Title: VSR7 Vacuolar-sorting receptor 7 in Arabidopsis thaliana

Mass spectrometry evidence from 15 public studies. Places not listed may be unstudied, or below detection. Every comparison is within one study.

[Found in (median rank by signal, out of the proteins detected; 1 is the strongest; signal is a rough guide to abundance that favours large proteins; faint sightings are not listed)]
root [#1500 of 5700 (6 studies, 750 to 1800)]
seedling [#3000 of 5800 (5 studies, 1200 to 4100)]

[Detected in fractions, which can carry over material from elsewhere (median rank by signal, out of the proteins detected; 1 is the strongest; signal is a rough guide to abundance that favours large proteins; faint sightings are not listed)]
root, plasma membrane [#670 of 4800 (1 study)]

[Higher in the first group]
leaves of mature rosette of Arabidopsis thaliana | ciaf1-1 mutant vs wild type Col-0 | 1.8-fold (n=2)
leaves of 28-day-old Arabidopsis thaliana plants | pNHP1 line vs wild type | 11-fold (n=3)
leaves of 28-day-old Arabidopsis thaliana plants | pNHP2 line vs wild type | 14-fold (n=3)
Arabidopsis thaliana plants | nitrogen starvation vs control with nitrogen, in atg5 knockout | 1.6-fold (n=4)
Arabidopsis thaliana plants | nitrogen starvation vs control with nitrogen, in atg8 nine-gene mutant | 1.5-fold (n=4)

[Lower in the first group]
whole seedlings of Arabidopsis thaliana Col-0 grown 3 days in the dark | 72 h white light vs 0 h (etiolated) | 1.9-fold (n=3)
whole seedlings of Arabidopsis thaliana Col-0 grown 3 days in the dark | 96 h white light vs 0 h (etiolated) | 2.2-fold (n=3)
Arabidopsis thaliana plants | carbon starvation vs control with carbon, in atg7 knockout | 1.7-fold (n=4)